# EGM_09177 – ELAV-like protein in Macaca fascicularis [A0A8J8XRP9]

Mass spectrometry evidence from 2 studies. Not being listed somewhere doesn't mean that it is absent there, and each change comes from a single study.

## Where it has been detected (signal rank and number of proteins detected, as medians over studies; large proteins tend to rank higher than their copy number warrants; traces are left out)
- liver  no. 1300 of 4300 (1 study)
- cerebral cortex  no. 2300 of 5300 (1 study)
- spinal cord  no. 2500 of 5200 (1 study)